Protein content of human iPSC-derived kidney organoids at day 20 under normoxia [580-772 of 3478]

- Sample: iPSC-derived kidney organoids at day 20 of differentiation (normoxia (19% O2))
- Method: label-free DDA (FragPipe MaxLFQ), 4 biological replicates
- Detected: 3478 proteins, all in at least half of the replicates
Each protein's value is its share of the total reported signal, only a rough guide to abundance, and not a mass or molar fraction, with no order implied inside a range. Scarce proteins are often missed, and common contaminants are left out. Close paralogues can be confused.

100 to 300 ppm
ABRACL (Costars family protein ABRACL); ACAA2 (3-ketoacyl-CoA thiolase, mitochondrial); ACIN1 (Apoptotic chromatin condensation inducer in the nucleus); ADK (Adenosine kinase); AHCYL1 (S-adenosylhomocysteine hydrolase-like protein 1); AKAP12 (A-kinase anchor protein 12); ANXA1 (Annexin A1); APPL2 (DCC-interacting protein 13-beta); ARF5 (ADP-ribosylation factor 5); ARL3 (ADP-ribosylation factor-like protein 3); ARPC4 (Actin-related protein 2/3 complex subunit 4); ATOX1 (Copper transport protein ATOX1); ATP1B1 (Sodium/potassium-transporting ATPase subunit beta-1); ATP5PO (ATP synthase peripheral stalk subunit OSCP, mitochondrial); ATXN10 (Ataxin-10); BACC1 (BPTF-associated chromatin complex component 1); BCAM (Basal cell adhesion molecule); BCLAF1 (Bcl-2-associated transcription factor 1); BLMH (Bleomycin hydrolase); BLVRA (Biliverdin reductase A).
CAPG (Macrophage-capping protein); CAPNS1 (Calpain small subunit 1); CAPZA2 (F-actin-capping protein subunit alpha-2); CBR1 (Carbonyl reductase [NADPH] 1); CDC37 (Hsp90 co-chaperone Cdc37); CDC42 (Cell division control protein 42 homolog); CHAMP1 (Chromosome alignment-maintaining phosphoprotein 1); CNN2 (Calponin-2); COL12A1 (Collagen alpha-1(XII) chain); COL4A2 (Collagen alpha-2(IV) chain); COL6A2 (Collagen alpha-2(VI) chain); COX5A (Cytochrome c oxidase subunit 5A, mitochondrial); COX6B1 (Cytochrome c oxidase subunit 6B1); CPNE1 (Copine-1); CRIP2 (Cysteine-rich protein 2); CRKL (Crk-like protein); CSE1L (Exportin-2); CSRP2 (Cysteine and glycine-rich protein 2); CTBP2 (C-terminal-binding protein 2); CTNNA1 (Catenin alpha-1).
CTSC (Dipeptidyl peptidase 1); CTTN (Src substrate cortactin); DARS1 (Aspartate--tRNA ligase, cytoplasmic); DBNL (Drebrin-like protein); DDB1 (DNA damage-binding protein 1); DDT (D-dopachrome decarboxylase); DDX1 (ATP-dependent RNA helicase DDX1); DDX6 (Probable ATP-dependent RNA helicase DDX6); DLST (Dihydrolipoyllysine-residue succinyltransferase component of 2-oxoglutarate dehydrogenase complex, mitochondrial); DPPA4 (Developmental pluripotency-associated protein 4); DSTN (Destrin); DYNC1H1 (Cytoplasmic dynein 1 heavy chain 1); DYNLRB1 (Dynein light chain roadblock-type 1); ECHS1 (Enoyl-CoA hydratase, mitochondrial); EDF1 (Endothelial differentiation-related factor 1); EIF3F (Eukaryotic translation initiation factor 3 subunit F); EIF3K (Eukaryotic translation initiation factor 3 subunit K); EIF3L (Eukaryotic translation initiation factor 3 subunit L); EIF4A3 (Eukaryotic initiation factor 4A-III); EMILIN1 (EMILIN-1).
EPCAM (Epithelial cell adhesion molecule); ETFA (Electron transfer flavoprotein subunit alpha, mitochondrial); ETFB (Electron transfer flavoprotein subunit beta); FH (Fumarate hydratase, mitochondrial); FIP1L1 (Pre-mRNA 3'-end-processing factor FIP1); FKBP2 (Peptidyl-prolyl cis-trans isomerase FKBP2); FLAD1 (FAD synthase); FOXC2 (Forkhead box protein C2); FTH1 (Ferritin heavy chain); FTL (Ferritin light chain); GAA (Lysosomal alpha-glucosidase); GALM (Galactose mutarotase); GLUD1 (Glutamate dehydrogenase 1, mitochondrial); GNAI2 (Guanine nucleotide-binding protein G(i) subunit alpha-2); GNS (N-acetylglucosamine-6-sulfatase); GOT1 (Aspartate aminotransferase, cytoplasmic); GRHPR (Glyoxylate reductase/hydroxypyruvate reductase); H1-4 (Histone H1.4); HDGFL2 (Hepatoma-derived growth factor-related protein 2); HDGFL3 (Hepatoma-derived growth factor-related protein 3).
HDLBP (Vigilin); HIBADH (3-hydroxyisobutyrate dehydrogenase, mitochondrial); HNRNPH2 (Heterogeneous nuclear ribonucleoprotein H2); HNRNPUL1 (Heterogeneous nuclear ribonucleoprotein U-like protein 1); ITGB1 (Integrin beta-1); JPT2 (Jupiter microtubule associated homolog 2); KIF5B (Kinesin-1 heavy chain); LAMTOR5 (Ragulator complex protein LAMTOR5); LRRC47 (Leucine-rich repeat-containing protein 47); LRRC59 (Leucine-rich repeat-containing protein 59); LSM2 (U6 snRNA-associated Sm-like protein LSm2); LSM4 (U6 snRNA-associated Sm-like protein LSm4); MANF (Mesencephalic astrocyte-derived neurotrophic factor); MAP1B (Microtubule-associated protein 1B); MAP4 (Microtubule-associated protein 4); MAPRE1 (Microtubule-associated protein RP/EB family member 1); MARS1 (Methionine--tRNA ligase, cytoplasmic); MCM5 (DNA replication licensing factor MCM5); MRPL12 (Large ribosomal subunit protein bL12m); NANS (N-acetylneuraminate-9-phosphate synthase).
NAXE (NAD(P)H-hydrate epimerase); NEK9 (Serine/threonine-protein kinase Nek9); NID2 (Nidogen-2); NIPSNAP1 (Protein NipSnap homolog 1); NOTCH2 (Neurogenic locus notch homolog protein 2); NPEPPS (Puromycin-sensitive aminopeptidase); NSFL1C (NSFL1 cofactor p47); NUCB1 (Nucleobindin-1); PAFAH1B2 (Platelet-activating factor acetylhydrolase IB subunit alpha2); PAPSS1 (Bifunctional 3'-phosphoadenosine 5'-phosphosulfate synthase 1); PCMT1 (Protein-L-isoaspartate(D-aspartate) O-methyltransferase); PNN (Pinin); PNP (Purine nucleoside phosphorylase); PPIF (Peptidyl-prolyl cis-trans isomerase F, mitochondrial); PPP1CB (Serine/threonine-protein phosphatase PP1-beta catalytic subunit); PPP1R14B (Protein phosphatase 1 regulatory subunit 14B); PPP2CA (Serine/threonine-protein phosphatase 2A catalytic subunit alpha isoform); PRDX4 (Peroxiredoxin-4); PRMT1 (Protein arginine N-methyltransferase 1); PRPF8 (Pre-mRNA-processing-splicing factor 8).
PSAT1 (Phosphoserine aminotransferase); PSMA3 (Proteasome subunit alpha type-3); PSMA4 (Proteasome subunit alpha type-4); PSMA6 (Proteasome subunit alpha type-6); PSMB2 (Proteasome subunit beta type-2); PSMC3 (26S proteasome regulatory subunit 6A); PSMC6 (26S proteasome regulatory subunit 10B); PSMD1 (26S proteasome non-ATPase regulatory subunit 1); PSMD2 (26S proteasome non-ATPase regulatory subunit 2); PSMD7 (26S proteasome non-ATPase regulatory subunit 7); PSME2 (Proteasome activator complex subunit 2); PTGR1 (Prostaglandin reductase 1); QDPR (Dihydropteridine reductase); RAB1B (Ras-related protein Rab-1B); RAB2A (Ras-related protein Rab-2A); RAB6A (Ras-related protein Rab-6A); RAC1 (Ras-related C3 botulinum toxin substrate 1); RALY (RNA-binding protein Raly); RARS1 (Arginine--tRNA ligase, cytoplasmic); RPL10 (Large ribosomal subunit protein uL16).
RPL15 (Large ribosomal subunit protein eL15); RPL29 (Large ribosomal subunit protein eL29); RPL31 (Large ribosomal subunit protein eL31); RPL36 (Large ribosomal subunit protein eL36); RPL38 (Large ribosomal subunit protein eL38); RPL5 (Large ribosomal subunit protein uL18); RPRD1B (Regulation of nuclear pre-mRNA domain-containing protein 1B); RPS17 (Small ribosomal subunit protein eS17); RPS24 (Small ribosomal subunit protein eS24); RPS26 (Small ribosomal subunit protein eS26); RRBP1 (Ribosome-binding protein 1); RTCB (RNA-splicing ligase RtcB homolog); RUVBL2 (RuvB-like 2); SAE1 (SUMO-activating enzyme subunit 1); SCP2 (Sterol carrier protein 2); SDHB (Succinate dehydrogenase [ubiquinone] iron-sulfur subunit, mitochondrial); SEC61B (Protein transport protein Sec61 subunit beta); SEPTIN6 (Septin-6); SF1 (Splicing factor 1); SF3A3 (Splicing factor 3A subunit 3).
SF3B6 (Splicing factor 3B subunit 6); SGTA (Small glutamine-rich tetratricopeptide repeat-containing protein alpha); SMC2 (Structural maintenance of chromosomes protein 2); SNRNP200 (U5 small nuclear ribonucleoprotein 200 kDa helicase); SNRPD1 (Small nuclear ribonucleoprotein Sm D1); SOD2 (Superoxide dismutase [Mn], mitochondrial); SRRT (Serrate RNA effector molecule homolog); SRSF5 (Serine/arginine-rich splicing factor 5); SSRP1 (FACT complex subunit SSRP1); TCEA1 (Transcription elongation factor A protein 1); TCP1 (T-complex protein 1 subunit alpha); TFG (Protein TFG); THRAP3 (Thyroid hormone receptor-associated protein 3); TJP1 (Tight junction protein 1); TLN1 (Talin-1); TNPO2 (Transportin-2); TOMM22 (Mitochondrial import receptor subunit TOM22 homolog); TP53BP1 (TP53-binding protein 1); TPD52L2 (Tumor protein D54); TPR (Nucleoprotein TPR).
TRA2A (Transformer-2 protein homolog alpha); TST (Thiosulfate sulfurtransferase); TXNDC5 (Thioredoxin domain-containing protein 5); UBA2 (SUMO-activating enzyme subunit 2); UBQLN2 (Ubiquilin-2); UBXN1 (UBX domain-containing protein 1); UFM1 (Ubiquitin-fold modifier 1); UHRF1 (E3 ubiquitin-protein ligase UHRF1); USP5 (Ubiquitin carboxyl-terminal hydrolase 5); VAPB (Vesicle-associated membrane protein-associated protein B/C); VAT1 (Synaptic vesicle membrane protein VAT-1 homolog); WDR1 (WD repeat-containing protein 1); ZNF207 (BUB3-interacting and GLEBS motif-containing protein ZNF207).